**VIPP1-TurboID proximity labeling in Chlamydomonas reinhardtii after hydrogen peroxide stress**

Cells of the Chlamydomonas UVM4 strain expressing VIPP1 fused to TurboID were exposed to 2 mM hydrogen peroxide for four hours to impose oxidative stress on the chloroplast, with labeling relying on endogenous biotin. VIPP1 helps build and protect thylakoid membranes. Biotinylated proteins were purified on streptavidin and compared with equally treated mCherry-TurboID control lines.

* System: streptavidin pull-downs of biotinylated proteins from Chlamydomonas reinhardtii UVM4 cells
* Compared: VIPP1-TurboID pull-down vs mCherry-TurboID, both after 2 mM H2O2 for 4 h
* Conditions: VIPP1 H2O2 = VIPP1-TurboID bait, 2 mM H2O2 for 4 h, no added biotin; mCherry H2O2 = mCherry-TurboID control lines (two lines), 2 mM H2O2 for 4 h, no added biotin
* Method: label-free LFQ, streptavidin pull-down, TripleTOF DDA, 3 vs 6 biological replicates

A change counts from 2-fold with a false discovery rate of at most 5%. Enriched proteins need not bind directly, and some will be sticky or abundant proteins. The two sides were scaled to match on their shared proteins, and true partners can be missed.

Of 221 proteins tested, 2 were enriched.

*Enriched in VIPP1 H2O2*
Gene,Name,Fold change,Consistent replicates
VIP1,,200x,3/3
CHLRE_07g325736v5,Plastid lipid-associated protein/fibrillin conserved domain-containing protein,2.4x,3/3

VIPP1 is by far the most enriched protein, reflecting self-labeling of the bait. A fibrillin-domain plastid lipid-associated protein is also enriched.